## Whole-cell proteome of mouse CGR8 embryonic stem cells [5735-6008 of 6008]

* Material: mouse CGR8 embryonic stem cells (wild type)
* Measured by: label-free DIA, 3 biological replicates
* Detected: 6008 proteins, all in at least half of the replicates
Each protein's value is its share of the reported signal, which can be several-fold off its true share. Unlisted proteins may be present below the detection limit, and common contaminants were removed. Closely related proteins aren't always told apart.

* Cnnm3: 5.1 ppm, detected in 2 of 3
* Itgb5: 5.1 ppm, detected in 2 of 3
* Epn1: 5.1 ppm
* Ppox: 5.1 ppm, detected in 2 of 3
* 0610012G03Rik: 5.1 ppm
* C4b: 5.1 ppm, detected in 2 of 3
* Gm6871: 5.1 ppm
* Rnaset2a/Rnaset2b: 5.1 ppm, detected in 2 of 3
* Bnip3: 5.1 ppm, detected in 2 of 3
* Fstl1: 5.1 ppm, detected in 2 of 3
* Wrn: 5.1 ppm
* Scrn1: 5.1 ppm
* Slc25a15: 5 ppm, detected in 2 of 3
* Pax1: 5 ppm, detected in 2 of 3
* Nudt8: 5 ppm
* Elof1: 5 ppm, detected in 2 of 3
* Ooep: 5 ppm
* Rab24: 5 ppm, detected in 2 of 3
* Pgm2l1: 5 ppm
* Angel2: 5 ppm
* Fam193b: 5 ppm
* Med13: 5 ppm, detected in 2 of 3
* Foxp1: 5 ppm, detected in 2 of 3
* Abhd14b: 4.9 ppm, detected in 2 of 3
* Dmxl1: 4.9 ppm, detected in 2 of 3
* Znhit1: 4.9 ppm
* Ybx2: 4.9 ppm
* Hspa13: 4.9 ppm, detected in 2 of 3
* Q8BGC1 UPF0489 protein C5orf22 homolog: 4.8 ppm
* Clspn: 4.8 ppm
* Kif1c: 4.8 ppm, detected in 2 of 3
* Rnf34: 4.8 ppm, detected in 2 of 3
* Iqsec1: 4.8 ppm, detected in 2 of 3
* Smyd4: 4.8 ppm, detected in 2 of 3
* Cdc7: 4.8 ppm
* Cep63: 4.8 ppm
* Znf513: 4.8 ppm, detected in 2 of 3
* Peg3: 4.8 ppm
* Cep44: 4.8 ppm, detected in 2 of 3
* Tnrc6a: 4.8 ppm
* Tax1bp1: 4.7 ppm
* Smpd2: 4.7 ppm, detected in 2 of 3
* Tamalin: 4.7 ppm
* Plekhf1: 4.6 ppm
* Sorbs3: 4.6 ppm, detected in 2 of 3
* Ell3: 4.6 ppm
* Nabp2: 4.6 ppm, detected in 2 of 3
* Nmnat1: 4.6 ppm, detected in 2 of 3
* Pik3r2: 4.5 ppm
* Ccdc14: 4.5 ppm
* Rsrp1: 4.5 ppm, detected in 2 of 3
* Trappc9: 4.5 ppm
* Pole4: 4.5 ppm, detected in 2 of 3
* Ipmk: 4.5 ppm, detected in 2 of 3
* Lama2: 4.5 ppm
* Alg1: 4.4 ppm
* Mrps11: 4.4 ppm, detected in 2 of 3
* Zfp958: 4.4 ppm, detected in 2 of 3
* H2-K1: 4.4 ppm, detected in 2 of 3
* Ddx28: 4.4 ppm
* Msh3: 4.4 ppm, detected in 2 of 3
* Coq8a: 4.4 ppm
* Kank1: 4.4 ppm
* Epc1: 4.3 ppm
* Marchf7: 4.3 ppm, detected in 2 of 3
* Slc7a3: 4.3 ppm, detected in 2 of 3
* Zfp975: 4.3 ppm, detected in 2 of 3
* Rpusd4: 4.3 ppm, detected in 2 of 3
* Mis12: 4.3 ppm, detected in 2 of 3
* Atxn7l3: 4.3 ppm
* Pi4k2b: 4.3 ppm, detected in 2 of 3
* Noct: 4.3 ppm, detected in 2 of 3
* Plcd3: 4.3 ppm, detected in 2 of 3
* Rad51b: 4.3 ppm, detected in 2 of 3
* Sipa1l1: 4.2 ppm
* Itfg2: 4.2 ppm, detected in 2 of 3
* Kifap3: 4.2 ppm, detected in 2 of 3
* Zfyve26: 4.2 ppm
* Gnaq: 4.2 ppm, detected in 2 of 3
* Sirt6: 4.2 ppm, detected in 2 of 3
* Ndufaf8: 4.2 ppm, detected in 2 of 3
* Hspa12a: 4.2 ppm
* Taf1d: 4.2 ppm
* Zfp59: 4.1 ppm, detected in 2 of 3
* Tars3: 4.1 ppm, detected in 2 of 3
* Cep152: 4.1 ppm, detected in 2 of 3
* Zfp444: 4.1 ppm, detected in 2 of 3
* Znf652: 4.1 ppm
* Zbtb43: 4.1 ppm, detected in 2 of 3
* Gen1: 4.1 ppm, detected in 2 of 3
* Traf2: 4 ppm, detected in 2 of 3
* Rgs10: 4 ppm
* Inpp5b: 4 ppm, detected in 2 of 3
* Dock11/Dock9: 4 ppm
* Nckipsd: 4 ppm, detected in 2 of 3
* Rabggtb: 3.9 ppm, detected in 2 of 3
* Atg3: 3.9 ppm, detected in 2 of 3
* Pus3: 3.9 ppm
* Topors: 3.9 ppm
* Vcpkmt: 3.9 ppm, detected in 2 of 3
* Tsc22d1: 3.9 ppm, detected in 2 of 3
* Bin1: 3.9 ppm, detected in 2 of 3
* Ypel5: 3.9 ppm, detected in 2 of 3
* Znf280d: 3.8 ppm
* Kidins220: 3.8 ppm
* Phyh: 3.8 ppm
* Ggps1: 3.8 ppm
* Mapk8ip3: 3.8 ppm, detected in 2 of 3
* Des: 3.8 ppm, detected in 2 of 3
* Slc5a6: 3.8 ppm, detected in 2 of 3
* Usp22: 3.8 ppm, detected in 2 of 3
* Q3TTL0 Uncharacterized protein C3orf38 homolog: 3.8 ppm, detected in 2 of 3
* Rab3a: 3.8 ppm
* Mib2: 3.7 ppm, detected in 2 of 3
* Bag5: 3.7 ppm, detected in 2 of 3
* Bcor: 3.7 ppm, detected in 2 of 3
* Traf3ip2: 3.7 ppm, detected in 2 of 3
* Pafah2: 3.6 ppm, detected in 2 of 3
* Rbsn: 3.6 ppm, detected in 2 of 3
* Rwdd2b: 3.6 ppm
* Obsl1: 3.6 ppm, detected in 2 of 3
* Gan: 3.6 ppm, detected in 2 of 3
* Mto1: 3.6 ppm, detected in 2 of 3
* Acsl6: 3.6 ppm
* Twsg1: 3.5 ppm, detected in 2 of 3
* Znf668: 3.5 ppm, detected in 2 of 3
* Prxl2b: 3.5 ppm, detected in 2 of 3
* Tcf7: 3.5 ppm
* Otud3: 3.5 ppm, detected in 2 of 3
* Parp16: 3.5 ppm
* Fanca: 3.5 ppm, detected in 2 of 3
* Tbc1d22b: 3.4 ppm
* Coro2b: 3.4 ppm, detected in 2 of 3
* Camsap2: 3.4 ppm
* Lmf2: 3.4 ppm
* Patj: 3.4 ppm
* Nkapd1: 3.4 ppm, detected in 2 of 3
* Zfp991: 3.4 ppm
* Arhgap11a: 3.3 ppm, detected in 2 of 3
* Taf1b: 3.3 ppm, detected in 2 of 3
* Mnt: 3.3 ppm, detected in 2 of 3
* Pter: 3.3 ppm, detected in 2 of 3
* Etv3: 3.3 ppm
* Ralgapb: 3.3 ppm
* Zfp981: 3.3 ppm, detected in 2 of 3
* Slc38a2: 3.3 ppm, detected in 2 of 3
* Sufu: 3.3 ppm, detected in 2 of 3
* Kif16b: 3.3 ppm
* Zcchc4: 3.3 ppm, detected in 2 of 3
* Traf7: 3.2 ppm
* Pabir2: 3.2 ppm, detected in 2 of 3
* Stambpl1: 3.2 ppm
* Sigirr: 3.2 ppm
* Mpc2: 3.2 ppm, detected in 2 of 3
* Zfp646: 3.2 ppm, detected in 2 of 3
* Fam185a: 3.1 ppm, detected in 2 of 3
* Ankrd27: 3.1 ppm
* Trh: 3.1 ppm
* Ciao2a: 3.1 ppm, detected in 2 of 3
* Elp6: 3.1 ppm, detected in 2 of 3
* Zfp869: 3.1 ppm, detected in 2 of 3
* Mroh1: 3.1 ppm, detected in 2 of 3
* Abl1: 3.1 ppm
* Clip2: 3.1 ppm, detected in 2 of 3
* Pms2: 3 ppm
* Zcchc9: 3 ppm, detected in 2 of 3
* Cdan1: 3 ppm
* Dcun1d3: 3 ppm, detected in 2 of 3
* Gulo: 3 ppm, detected in 2 of 3
* Bcorl1: 3 ppm, detected in 2 of 3
* Pigx: 3 ppm
* Lancl2: 3 ppm, detected in 2 of 3
* Otulin: 2.9 ppm, detected in 2 of 3
* Nynrin: 2.9 ppm, detected in 2 of 3
* Lars2: 2.9 ppm, detected in 2 of 3
* Tesk2: 2.9 ppm, detected in 2 of 3
* Nf2: 2.9 ppm, detected in 2 of 3
* Znf574: 2.9 ppm, detected in 2 of 3
* Neurl4: 2.9 ppm, detected in 2 of 3
* Atp11b: 2.9 ppm, detected in 2 of 3
* Zfp949: 2.9 ppm, detected in 2 of 3
* Ddb2: 2.8 ppm
* Coq3: 2.8 ppm
* Slc20a2: 2.8 ppm
* Dgkz: 2.8 ppm, detected in 2 of 3
* Mageb4: 2.8 ppm, detected in 2 of 3
* Tmem167a: 2.7 ppm, detected in 2 of 3
* Ldah: 2.7 ppm, detected in 2 of 3
* Acap1: 2.7 ppm, detected in 2 of 3
* Vamp7: 2.7 ppm, detected in 2 of 3
* Slc39a10: 2.7 ppm
* Tfeb: 2.7 ppm, detected in 2 of 3
* Creg1: 2.7 ppm
* Gphn: 2.6 ppm, detected in 2 of 3
* Cpeb4/Cpeb3/Cpeb2: 2.6 ppm, detected in 2 of 3
* Dtx2: 2.6 ppm, detected in 2 of 3
* Mcm8: 2.6 ppm, detected in 2 of 3
* Jmy: 2.6 ppm, detected in 2 of 3
* Clmn: 2.6 ppm, detected in 2 of 3
* Zfyve1: 2.6 ppm, detected in 2 of 3
* Spg11: 2.6 ppm, detected in 2 of 3
* Naga: 2.6 ppm, detected in 2 of 3
* Pdss2: 2.5 ppm, detected in 2 of 3
* Mettl8: 2.5 ppm, detected in 2 of 3
* Mcm9: 2.5 ppm, detected in 2 of 3
* Zcrb1: 2.5 ppm, detected in 2 of 3
* Rnf4: 2.5 ppm, detected in 2 of 3
* Limd1: 2.5 ppm, detected in 2 of 3
* Mt1: 2.5 ppm
* Clptm1l: 2.4 ppm, detected in 2 of 3
* Mthfsd: 2.4 ppm, detected in 2 of 3
* Chfr: 2.4 ppm, detected in 2 of 3
* Klf2: 2.4 ppm, detected in 2 of 3
* Arfgef1: 2.4 ppm, detected in 2 of 3
* Atg101: 2.3 ppm, detected in 2 of 3
* Cradd: 2.3 ppm, detected in 2 of 3
* Znf507: 2.3 ppm, detected in 2 of 3
* Fbxw8: 2.3 ppm, detected in 2 of 3
* Gmds: 2.3 ppm, detected in 2 of 3
* 3110001I22Rik: 2.2 ppm, detected in 2 of 3
* Eme1: 2.2 ppm, detected in 2 of 3
* Ubqln4: 2.2 ppm, detected in 2 of 3
* Pet100: 2.2 ppm, detected in 2 of 3
* B020031M17Rik: 2.2 ppm, detected in 2 of 3
* Slc27a1: 2.2 ppm, detected in 2 of 3
* Tfap4: 2.1 ppm, detected in 2 of 3
* Ift81: 2.1 ppm, detected in 2 of 3
* Nectin1: 2.1 ppm, detected in 2 of 3
* Q91WD4 UPF0415 protein C7orf25 homolog: 2.1 ppm, detected in 2 of 3
* Pcolce2: 2.1 ppm, detected in 2 of 3
* Zfp7: 2.1 ppm, detected in 2 of 3
* Q9CRC3 UPF0235 protein C15orf40 homolog: 2 ppm, detected in 2 of 3
* Trappc5: 2 ppm, detected in 2 of 3
* Sc5d: 2 ppm, detected in 2 of 3
* Shkbp1: 2 ppm, detected in 2 of 3
* Lsm5: 2 ppm, detected in 2 of 3
* Nek4: 2 ppm
* Rxra: 2 ppm, detected in 2 of 3
* Mettl15: 2 ppm, detected in 2 of 3
* Ankrd40: 1.9 ppm, detected in 2 of 3
* Fer: 1.9 ppm, detected in 2 of 3
* Arl2bp: 1.9 ppm
* Csnk1g1: 1.9 ppm, detected in 2 of 3
* Magi1: 1.9 ppm, detected in 2 of 3
* Stk3: 1.8 ppm, detected in 2 of 3
* Dhx34: 1.8 ppm, detected in 2 of 3
* Znf423: 1.8 ppm, detected in 2 of 3
* Nr3c1: 1.8 ppm, detected in 2 of 3
* Cbfa2t2: 1.8 ppm, detected in 2 of 3
* Steap3: 1.8 ppm, detected in 2 of 3
* Prr14l: 1.7 ppm, detected in 2 of 3
* Fbln1: 1.6 ppm, detected in 2 of 3
* Slc7a6: 1.6 ppm, detected in 2 of 3
* Scnm1: 1.6 ppm, detected in 2 of 3
* Abhd1: 1.5 ppm, detected in 2 of 3
* Rnf216: 1.5 ppm, detected in 2 of 3
* Mdm4: 1.5 ppm, detected in 2 of 3
* Ngfr: 1.5 ppm, detected in 2 of 3
* Wdr83: 1.4 ppm, detected in 2 of 3
* Tcf7l1: 1.4 ppm, detected in 2 of 3
* Spp1: 1.4 ppm, detected in 2 of 3
* Dgkh: 1.3 ppm, detected in 2 of 3
* Lcmt2: 1.3 ppm
* Nab1: 1.3 ppm, detected in 2 of 3
* Sox5: 1.3 ppm, detected in 2 of 3
* Sike1: 1.3 ppm, detected in 2 of 3
* Dcun1d4: 1.3 ppm
* Nfatc4: 1.2 ppm, detected in 2 of 3
* Pdcd7: 1.2 ppm, detected in 2 of 3
* Slc20a1: 1.2 ppm, detected in 2 of 3
* Nudt19: 0.86 ppm, detected in 2 of 3
* Tsr3: 0.85 ppm, detected in 2 of 3
* Lto1: 0.83 ppm, detected in 2 of 3
* Eml3: 0.75 ppm, detected in 2 of 3